Annexin A13 (Anxa13) in Mus musculus

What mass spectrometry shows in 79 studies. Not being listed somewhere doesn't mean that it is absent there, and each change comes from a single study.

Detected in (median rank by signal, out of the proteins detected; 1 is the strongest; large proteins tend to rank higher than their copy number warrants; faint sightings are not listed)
• feces (microbial community with Mus musculus) [#59 of 680 (3 studies, 40 to 97)]
• pancreatic cancer cells [#220 of 7100 (1 study)]
• intestinal organoids [#170 of 4600 (3 studies, 150 to 430)]
• AML12 cells [#210 of 4100 (3 studies, 150 to 290)]
• small intestine epithelium [#220 of 4200 (2 studies, 190 to 250)]
• jejunum [#240 of 4500 (4 studies, 110 to 490)]
• small intestine [#300 of 5200 (3 studies, 280 to 310)]
• sperm [#280 of 4200 (3 studies, 230 to 780)]
• intestine [#410 of 6000 (4 studies, 190 to 740)]
• distal colon [#410 of 6000 (1 study)]
• feces [#170 of 990 (1 study)]
• intestinal villus [#170 of 1000 (1 study)]
• pancreatic cancer organoids [#410 of 5100 (1 study)]
• feces (Mus musculus with microbial community) [#91 of 170 (1 study)]
• ileum [#290 of 1600 (3 studies, 19 to 370)]
• proximal colon [#600 of 5900 (1 study)]
• iKras PDAC cells [#610 of 5100 (1 study)]
• Paneth cells [#660 of 4600 (1 study)]
• RIL-175 cells [#450 of 1900 (1 study)]
• Paneth cells (Mus musculus with Salmonella enterica) [#770 of 4600 (1 study)]
• intestinal crypt (Paneth cell-enriched) [#440 of 1000 (1 study)]
• prostate [#790 of 3100 (2 studies, 650 to 930)]
• ileum (Mus musculus with Schistosoma mansoni) [#490 of 1100 (1 study)]
• intestinal crypts [#1000 of 3800 (2 studies, 380 to 1600)]
• large intestine [#1600 of 7300 (1 study)]
• colon epithelium (Mus musculus with Citrobacter rodentium) [#2000 of 6300 (1 study)]
• colon epithelial cells [#2400 of 6800 (3 studies, 2100 to 3300)]
• kidney [#2500 of 6300 (14 studies, middle half 1500 to 3000)]
• reprogrammed hepatocytes [#2000 of 3800 (1 study)]
• cecum [#2700 of 4200 (1 study)]
• liver [#3700 of 7400 (9 studies, middle half 2800 to 5000)]
• stomach [#4000 of 7700 (2 studies, 2700 to 5200)]
• testis [#4500 of 9500 (2 studies, 4200 to 4800)]
• intestinal epithelial cells [#4000 of 7300 (1 study)]
• colon [#3300 of 4800 (5 studies, 1400 to 5600)]
• brain [#4700 of 8300 (2 studies, 2300 to 7100)]
• kidney tubules [#4200 of 6600 (1 study)]
• pancreas [#4800 of 7400 (2 studies, 4500 to 5100)]

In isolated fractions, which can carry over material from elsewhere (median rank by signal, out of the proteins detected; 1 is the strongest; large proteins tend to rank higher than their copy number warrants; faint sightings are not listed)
• intestinal organoids, mitochondria [#110 of 2700 (1 study)]
• intestine, integral membranes [#140 of 1900 (1 study)]
• iKras PDAC cells, OOPS organic phase [#560 of 2800 (1 study)]

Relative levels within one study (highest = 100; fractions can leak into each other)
• kidney 100, brain 57, liver 24
• intestinal villus 100, intestinal crypt (Paneth cell-enriched) 34, intestinal smooth muscle 9
• kidney 100, liver 49, brain 20
• small intestine 100, kidney 33, large intestine 22, stomach 11

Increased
• 24 h starvation vs untreated [cultured Kras-driven mouse cancer cells (PMXS vector control line)]: 1.3× (n=3)
• differentiated enterocyte-like state (Wnt inhibition with IWP-2) vs crypt-like state (Wnt stimulation with CHIR99021) [mini-gut organoids grown from mouse Lgr5+ intestinal stem cells in Matrigel]: 6.5× (n=3)
• differentiated (Wnt inhibition, IWP-2) vs crypt-like (Wnt stimulation, CHIR99021) [mini-gut organoids grown in Matrigel from mouse Lgr5+ intestinal stem cells]: 6.6× (n=3)
• hepatocyte Tsc1 knockout vs wild type [livers of adult female mice after 24 h fasting]: 2.4× (n=4)
• hepatocyte Tsc1 knockout with RagA GTP vs wild type [livers of adult female mice after 24 h fasting]: 1.8× (n=4)
• polypharmacy vs untreated control [liver of aged male C57BL/6J mice]: 7.7× (n=8)
• hepatocyte-specific Atg7 knockout vs control [cytoplasmic fraction of livers from 3-month-old C57BL/6 mice]: 6.9×
• hepatocyte Atg7 knockout with p62 S351A vs control [cytoplasmic fraction of livers from 3-month-old C57BL/6 mice]: 18×
• dietary restriction vs ad libitum feeding [small intestinal crypts of young mice]: 1.5× (n=4)

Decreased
• wild-type C. rodentium-attached cells (6 dpi) vs uninfected [EpCAM+ colonic epithelial cells sorted from distal colon of C57BL/6 mice]: 1.6× (n=3)
• CRM12 C. rodentium-attached cells (6 dpi) vs uninfected [EpCAM+ colonic epithelial cells sorted from distal colon of C57BL/6 mice]: 1.3× (n=3)
• high-fat diet vs control diet [faeces of mice]: 4.2× (n=9)
• wild-type Citrobacter rodentium infection vs uninfected [intestinal epithelial cells isolated from the colon of mice]: 1.7× (n=2)
• unilateral ureteral obstruction vs sham operation [kidney of adult mice]: 28× (n=5)
• 4 weeks vs 1 week of age [kidney of C57BL/6J mice]: 2.5× (n=10)
• p62 T352A knock-in vs p62 wild type, both with hepatocyte Atg7 knockout [cytoplasmic fraction of livers from 3-month-old C57BL/6 mice]: 4.6×

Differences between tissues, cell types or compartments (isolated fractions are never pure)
• distal vs proximal colon epithelium [Mus musculus]: 1.5× higher (n=4)
• crypt region (Paneth cell-enriched) vs villi [laser-capture microdissected regions of mouse small intestine]: 2.6× lower (n=3)
• kidney vs brain [Mus musculus]: 1.7× higher (n=2)
• kidney vs brain [Mus musculus]: 4.9× higher (n=2)
• kidney vs liver, ZT7 [Mus musculus nuclear extract]: quantified only in Kidney ZT7 (n=3)
• kidney vs liver, ZT10 [Mus musculus nuclear extract]: 3× higher (n=3)
• Lgr5-high cells vs Lgr5-low cells [Mus musculus]: 2.5× lower (n=12)
• liver vs brain [Mus musculus]: 2.4× lower (n=2)
• liver vs brain [Mus musculus]: 2.4× higher (n=2)
• epithelial cell-enriched fraction vs whole jejunum tissue [Mus musculus]: 1.5× higher (n=9)